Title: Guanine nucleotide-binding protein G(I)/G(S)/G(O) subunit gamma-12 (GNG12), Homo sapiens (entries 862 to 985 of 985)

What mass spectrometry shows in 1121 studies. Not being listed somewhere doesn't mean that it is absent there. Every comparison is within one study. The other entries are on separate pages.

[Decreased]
human HAP1 cells; IFNα2a vs untreated, in USP18 knockout: 1.8-fold (n=3)
human HEK293 cells; FLAG-UPF3A overexpression vs wild type: quantified only in wild type (n=4)
human HEK293T cells; NDUFB10 knockout vs wild type: 1.9-fold (n=3)
human HEK293T cells; ATP5PD knockout vs wild type: 1.8-fold (n=3)
human HEK293T cells; MARCHF6 knockout vs non-targeting control: 1.4-fold (n=3)
immature hepatocytes (day 16 of differentiation) derived from human embryonic stem cells; HNF4A DNA-binding domain deletion vs wild type, at day 16: 1.6-fold (n=4)
human HFF-1 foreskin fibroblasts; HCMV infection (72 h) vs mock, in wild-type cells: 1.8-fold (n=4)
human HFF-1 foreskin fibroblasts; HCMV infection (48 h) vs mock, in ZAP knockout cells: 1.6-fold (n=4)
human HT-29 colorectal adenocarcinoma cells; 25 µM mitragynine (24 h) vs DMSO vehicle: 2-fold (n=5)
H9 human embryonic stem cells differentiating into induced neurons by NGN2 induction; day 8 vs day 0 of neuronal differentiation: 1.7-fold (n=2)
H9 human embryonic stem cells differentiating into induced neurons by NGN2 induction; day 10 vs day 0 of neuronal differentiation: 2-fold (n=2)
H9 human embryonic stem cells differentiating into induced neurons by NGN2 induction; day 12 vs day 0 of neuronal differentiation: 2-fold (n=2)
human iPSC-derived cells carrying doxycycline-inducible NGN2, cultured feeder-free; day 7 of neuronal induction vs undifferentiated iPSCs: 1.7-fold (n=3)
human induced pluripotent stem cells 201B7 vs human dermal fibroblasts HDF1388 in culture; iPSC 201B7 vs parental dermal fibroblasts: 10-fold (n=3)
infrarenal abdominal aorta tissue from human adults; aneurysm tissue without thrombus vs control aorta: 3.7-fold (n=5)
laser-microdissected inner epidermis (excluding stratum corneum) of human skin biopsies; lesional vs non-lesional skin of psoriasis patients: 1.7-fold (n=8)
small extracellular vesicles from the supernatant of human iPSC-derived astrocytes; JC polyomavirus infection (day 28) vs mock infection: 2-fold (n=4)
small extracellular vesicles from the supernatant of human iPSC-derived astrocytes; TNFα and IL-1β stimulation (14 days) vs unstimulated: 2-fold (n=5)
human KOLF2.1J iPSCs differentiated into neurons in culture; day 14 of neuronal differentiation vs undifferentiated iPSCs: quantified only in day 0 (n=5)
human KOLF2.1J iPSCs differentiated into neurons in culture; day 21 of neuronal differentiation vs undifferentiated iPSCs: 3-fold (n=5)
human KOLF2.1J iPSCs differentiated into neurons in culture; day 28 of neuronal differentiation vs undifferentiated iPSCs: 1.8-fold (n=5)
human K029A melanoma cells; chronic BRAF-inhibitor resistant vs parental, both DMSO-treated: 1.4-fold (n=3)
lysosomes isolated by Lyso-IP from human K562 CRISPRi cells (total lysosomal extract); ATP6V1E1 knockdown vs non-targeting control: 1.6-fold (n=3)
liver tissue from patients with hepatocellular carcinoma; hepatocellular carcinoma tumor vs adjacent non-tumor tissue: 1.8-fold (n=124)
fresh-frozen tumour tissue from patients with liver or bile duct cancers; hepatocellular carcinoma vs intrahepatic cholangiocarcinoma on normal liver: 2-fold (n=6)
human LNCaP prostate cancer cells vs human RWPE-1 benign prostate epithelial cells; LNCaP prostate cancer cells vs benign RWPE-1 cells, both in MEM: 3.4-fold (n=3)
human LUHMES cells differentiated towards neurons in culture; day 15 of differentiation vs day 0, wild type: 8.8-fold (n=3)
lung tissue of non-small cell lung cancer patients; lung tumor vs normal tumor-adjacent tissue: 1.9-fold (n=25)
airway cells laser-microdissected from human lung tissue sections; fibrotic uninvolved airways vs non-fibrotic control airways: 1.8-fold (n=6)
airway cells laser-microdissected from human lung tissue sections; fibrotic honeycomb airways vs non-fibrotic control airways: 2.1-fold (n=6)
early-stage non-small cell lung cancer tumours; large cell neuroendocrine carcinoma vs adenocarcinoma: 1.3-fold (n=10)
human MCF7 breast cancer cells; STARD7 shRNA knockdown vs control shRNA: 2.6-fold (n=3)
human MCF7 breast cancer cells; tamoxifen-resistant (TAMR) vs parental, both serum-starved and unstimulated: 2.4-fold (n=3)
human MDA-MB-231 breast cancer cells vs human MCF-10A breast epithelial cells; MDA-MB-231 triple-negative breast cancer cells vs non-tumorigenic MCF-10A cells: 1.5-fold (n=9)
human MDA-MB-231 triple-negative breast cancer cells; radioresistant vs parental (radiosensitive): 2.1-fold (n=3)
primary human myotubes differentiated in culture from skeletal muscle myoblasts in serum-free medium; IGF1 supplementation vs none, day 5 of differentiation: 1.7-fold (n=4)
primary human myotubes differentiated in culture from skeletal muscle myoblasts in serum-free medium; IGF1 supplementation vs none, day 7 of differentiation: 1.8-fold (n=4)
primary human myotubes differentiated in culture from skeletal muscle myoblasts in serum-free medium; IGF1 supplementation vs none, day 8 of differentiation: 1.6-fold (n=4)
primary human myotubes differentiated in culture from skeletal muscle myoblasts in serum-free medium; IGF1 supplementation vs none, day 9 of differentiation: 1.7-fold (n=4)
laser-microdissected cells from formalin-fixed prostate tissue of a patient with signet ring cell carcinoma; signet ring carcinoma cells vs non-cancerous epithelial cells: 2-fold (n=3)
human SH-SY5Y neuroblastoma cells; differentiated vs undifferentiated, wild type: 2.6-fold (n=3)
full-thickness skin biopsies from leg wounds of healthy older adults; 2 days after wounding vs 1 day after wounding: 1.6-fold (n=14)
full-thickness skin biopsies from leg wounds of healthy older adults; 7 days after wounding vs 1 day after wounding: 2-fold (n=14)
human U251 glioblastoma cells under continuous temozolomide treatment; temozolomide for 6 days vs untreated: 2.9-fold (n=5)

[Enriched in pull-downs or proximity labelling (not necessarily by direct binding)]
extracellular vesicles from primary human adipose-derived stem/stromal cells cultured in serum-free medium vs conditioned medium of primary human adipose-derived stem/stromal cells cultured in serum-free medium; extracellular vesicles vs conditioned medium: quantified only in ASC vesicles (n=3)
anti-HA immunoprecipitates from human ARPE19 cells with doxycycline-inducible CLN3-HA; CLN3-HA pull-down in complete medium vs control pull-down: 4.5-fold (n=3)
anti-HA immunoprecipitates from human ARPE19 cells with doxycycline-inducible CLN3-HA; CLN3-HA pull-down under starvation vs control pull-down: 5-fold (n=3)
extracellular vesicles from primary human dermal fibroblasts cultured in serum-free medium vs conditioned medium of primary human dermal fibroblasts cultured in serum-free medium; extracellular vesicles vs conditioned medium: quantified only in DF vesicles (n=3)
anti-HA pull-downs from human glioblastoma cells; CD47 pull-down vs control vector: quantified only in CD47 full length (n=3)
biotinylated DNA pull-downs from nuclear extracts of human glioblastoma stem cells; IQGAP3 promoter region 2 DNA pull-down vs control pull-down: quantified only in promoter region 2 (n=2)
endogenous immunopurifications from human HEK293A cells; YAP1 antibody IP in parental cells vs YAP1 antibody IP in YAP1 knockout cells: quantified only in YAP1 IP (n=3)
pull-downs from the nuclear fraction of DSP-crosslinked human HEK293-F cells; anti-CCT3 IP vs mock IgG IP, nuclear fraction: quantified only in nucleus CCT3 (n=4)
anti-FLAG pull-downs from human HEK293T cells expressing dCas9 and a CXCR4-targeting gRNA; MCP-BEL1-VP16x2 pull-down vs unfused MCP pull-down: quantified only in BEL1-VP16x2 (n=4)
anti-FLAG pull-downs from human HEK293T cells expressing dCas9 and a CXCR4-targeting gRNA; MCP-VP16x2-BEL1 pull-down vs unfused MCP pull-down: quantified only in VP16x2-BEL1 (n=4)
anti-FLAG pull-downs from human HEK293T cells expressing dCas9 and a CXCR4-targeting gRNA; MCP-E1A-HSF1-MLLx3 pull-down vs unfused MCP pull-down: quantified only in E1A-HSF1-MLLx3 (n=4)
anti-FLAG pull-downs from human HEK293T cells expressing dCas9 and a CXCR4-targeting gRNA; MCP-VIRF2-ICP4-11-MLLx3 pull-down vs unfused MCP pull-down: quantified only in VIRF2-ICP4-MLLx3 (n=4)
anti-AAK1 immunoprecipitates from human hTERT RPE1 cells; anti-AAK1 IP from wild-type vs AAK1 knockout cells: 8.7-fold (n=4)
BioID streptavidin pull-downs from human melanoma cells; MCAM-BirA*-HA pull-down vs Lyn11-BirA*-HA pull-down: 6.8-fold (n=3)
Ni-NTA pull-downs of RAD18-TULIP2 ubiquitin conjugates from human RPE1 TP53-knockout cells; wild-type RAD18-TULIP2 vs DeltaGG RAD18-TULIP2, in BRCA1 knockout cells, after UV: quantified only in BRCA1KO wild-type UV (n=4)

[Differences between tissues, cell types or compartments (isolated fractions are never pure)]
Homo sapiens; blood outgrowth endothelial cells vs umbilical vein endothelial cells, both untreated: 1.6-fold higher (n=3)
extracellular vesicles isolated by density gradient from postmortem brain tissue of individuals with Alzheimer's disease; density fraction 4 (endo-lysosomal-enriched EVs) vs fraction 1 (plasma membrane-enriched EVs): 2.1-fold lower (n=8)
extracellular vesicles isolated by density gradient from postmortem brain tissue of individuals with Alzheimer's disease; density fraction 7 (mitochondria-enriched EVs) vs fraction 4 (endo-lysosomal-enriched EVs): 2.1-fold lower (n=8)
extracellular vesicles isolated by density gradient from postmortem brain tissue of individuals with Alzheimer's disease; density fraction 8 vs fraction 1: 5.3-fold lower (n=5)
Homo sapiens culture medium; CAF secretome vs colorectal cancer cell secretome: 1.7-fold higher (n=9)
Homo sapiens cardiac progenitor cells extracellular vesicles; P1 subpopulation vs unfractionated bulk sEVs: 2.6-fold higher (n=4)
Homo sapiens cardiac progenitor cells extracellular vesicles; P3 subpopulation vs unfractionated bulk sEVs: 2.3-fold lower (n=4)
small extracellular vesicles from human cardiac progenitor cell cultures, SEC-separated; P1 vs P2 subpopulation: 3.9-fold higher (n=4)
Homo sapiens cultured cells; nucleus vs cytoplasm in mock-infected cells: 79-fold higher (n=4)
Homo sapiens; cultured fibroblasts vs cultured keratinocytes: 2.4-fold lower (n=5)
Homo sapiens; embryonic stem cells vs foreskin fibroblasts: 13-fold lower (n=3)
Homo sapiens; fibroblasts vs embryonic stem cells: 3.1-fold higher (n=3)
Homo sapiens; fibroblasts vs iPSCs: 4.8-fold higher (n=3)
Homo sapiens; foreskin fibroblasts vs H9 embryonic stem cells: 2.8-fold higher (n=3)
Homo sapiens; foreskin fibroblasts vs HS980 embryonic stem cells: 4.3-fold higher (n=3)
Homo sapiens foreskin fibroblasts; nuclear vs cytoplasmic fraction, mock-infected: 23-fold higher (n=3)
Homo sapiens; tumor cell regions vs cancer-associated fibroblast regions: 2.4-fold lower (n=3)
Homo sapiens HBMEC/ciB cells; plasma membrane vs crude membrane in HBMEC/ciB cells: 1.8-fold higher (n=3)
Homo sapiens hCMEC/D3 cells; plasma membrane vs crude membrane in hCMEC/D3 cells: 2-fold higher (n=3)
Homo sapiens; hepatic stellate cells vs hepatocytes: 6.6-fold higher (n=3)
Homo sapiens; HT-29 cells vs iPSCs: 1.5-fold higher (n=3)
Homo sapiens; Huh-7 Lunet hepatoma cells vs HEK293 cells: 1.6-fold lower (n=4)
Homo sapiens; hiPS cells vs HEK293 cells, both carrying inducible KRAB-dCas9: 2.2-fold higher (n=3)
Homo sapiens; KURAMOCHI vs OVSAHO cells: 2.2-fold higher (n=6)
Homo sapiens; KURAMOCHI vs NIHOVCAR3 cells: 4.4-fold higher (n=6)
Homo sapiens; KURAMOCHI vs CAOV3 cells: 1.5-fold higher (n=6)
Homo sapiens; liver sinusoidal endothelial cells vs hepatocytes: 2.9-fold higher (n=3)
Homo sapiens extracellular vesicles; MDA-MB-231 exosomes vs MCF7 exosomes: 13-fold higher (n=4)
Homo sapiens; hSYN1::dTomato+ neurons vs SOX2::EGFP+ progenitors at day 40: 1.9-fold lower (n=3)
Homo sapiens; hSYN1::dTomato+ neurons vs SOX2::EGFP+ progenitors at day 60: 1.6-fold lower (n=3)
Homo sapiens; hSYN1::dTomato+ neurons vs SOX2::EGFP+ progenitors at day 90: 1.5-fold lower (n=3)
Homo sapiens; stroma vs tumor epithelium: 2-fold higher (n=15)
Homo sapiens; RKO cells vs iPSCs: 2-fold higher (n=3)
Homo sapiens; skull vs pelvis: 2.4-fold higher (n=15)
Homo sapiens; skull vs vertebra: 1.8-fold higher (n=15)
human SW480 colorectal cancer cells; small extracellular vesicles vs cell lysate: quantified only in SW480 sEV (n=3)
human SW480 colorectal cancer cells; large extracellular vesicles vs cell lysate: quantified only in SW480 lEV (n=3)
human SW480 colorectal cancer cells; small membrane-bound remnants vs cell lysate: quantified only in SW480 sMB-R (n=3)
human SW620 colorectal cancer cells; small extracellular vesicles vs cell lysate: quantified only in SW620 sEV (n=3)
human SW620 colorectal cancer cells; large extracellular vesicles vs cell lysate: quantified only in SW620 lEV (n=3)
human SW620 colorectal cancer cells; small membrane-bound remnants vs cell lysate: quantified only in SW620 sMB-R (n=3)
Homo sapiens; fibroblast-like synoviocytes vs mesenchymal stromal cells: 1.9-fold higher (n=5)
Homo sapiens trophectoderm stem cells; extracellular vesicles vs whole cell lysate: quantified only in EVs (n=6)
Homo sapiens; visceral vs subcutaneous adipose tissue: 1.9-fold higher (n=32)
Homo sapiens white matter; purified myelin vs white matter homogenate: 3.7-fold lower (n=2)
laser-microdissected formalin-fixed post-mortem human brain tissue; white matter vs cortex in control brain: 3.2-fold higher (n=3)

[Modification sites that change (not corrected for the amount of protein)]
S26 phosphorylation (Q9UBI6): human cardiac myocytes (HCM) in culture; 10% serum (10 min) vs untreated: 2.6-fold lower (n=4)
S26 phosphorylation (Q9UBI6): human OVCAR5 ovarian cancer cells; cisplatin for 24 h vs untreated, V5-CT45 cells: 3.1-fold lower (n=4)
S26 phosphorylation (Q9UBI6): human RPE1 epithelial cells; DYRK1B-SFB overexpression (doxycycline, 36 h) vs DYRK1B control line: 1.8-fold higher (n=2)
S26 phosphorylation (Q9UBI6): human RPE-1 retinal pigment epithelial cells; DYRK1A(WT)-SFB overexpression vs parental: 2.7-fold higher (n=4)
S26 phosphorylation (Q9UBI6): human RPE-1 retinal pigment epithelial cells; kinase-dead DYRK1A(K188R)-SFB vs wild-type DYRK1A-SFB overexpression: 3.1-fold lower (n=4)
S26 phosphorylation (Q9UBI6): human pluripotent stem cells differentiating into cerebral organoids; 8 days vs 0 min of differentiation: 1.7-fold higher (n=4)
S41 phosphorylation (Q9UBI6): differentiated human SGBS adipocytes at day 12; 2 µM rosiglitazone vs solvent control: 4.2-fold lower (n=4)
S41 phosphorylation (Q9UBI6): differentiated human SGBS adipocytes at day 12 vs human SGBS preadipocytes; differentiated adipocytes (solvent) vs preadipocytes: 4.6-fold higher (n=4)
S49 phosphorylation (Q9UBI6): human cardiac myocytes (HCM) in culture; 10% serum (10 min) vs untreated: 1.9-fold lower (n=4)
S49 phosphorylation (Q9UBI6): differentiated human SGBS adipocytes at day 12; 2 µM rosiglitazone vs solvent control: 9-fold lower (n=4)
S49 phosphorylation (Q9UBI6): differentiated human SGBS adipocytes at day 12 vs human SGBS preadipocytes; differentiated adipocytes (solvent) vs preadipocytes: 4.3-fold higher (n=4)
S7 phosphorylation (Q9UBI6): human OVCAR5 ovarian cancer cells; cisplatin for 24 h vs untreated, V5 control cells: 1.7-fold lower (n=4)
S7 phosphorylation (Q9UBI6): human RPE1 epithelial cells; DYRK1B-SFB overexpression (doxycycline, 36 h) vs DYRK1B control line: 1.5-fold higher (n=2)
S7 phosphorylation (Q9UBI6): human RPE-1 retinal pigment epithelial cells; DYRK1A(WT)-SFB overexpression vs parental: 1.9-fold higher (n=4)
S7 phosphorylation (Q9UBI6): human RPE-1 retinal pigment epithelial cells; kinase-dead DYRK1A(K188R)-SFB vs wild-type DYRK1A-SFB overexpression: 2.5-fold lower (n=4)
S7 phosphorylation (Q9UBI6): human pluripotent stem cells differentiating into cerebral organoids; 4 days vs 0 min of differentiation: 1.7-fold higher (n=4)
S7 phosphorylation (Q9UBI6): human pluripotent stem cells differentiating into cerebral organoids; 8 days vs 0 min of differentiation: 2-fold higher (n=4)
T5 phosphorylation (Q9UBI6): human pluripotent stem cells differentiating into cerebral organoids; 4 days vs 0 min of differentiation: 1.7-fold higher (n=4)
T5 phosphorylation (Q9UBI6): human pluripotent stem cells differentiating into cerebral organoids; 8 days vs 0 min of differentiation: 2.1-fold higher (n=4)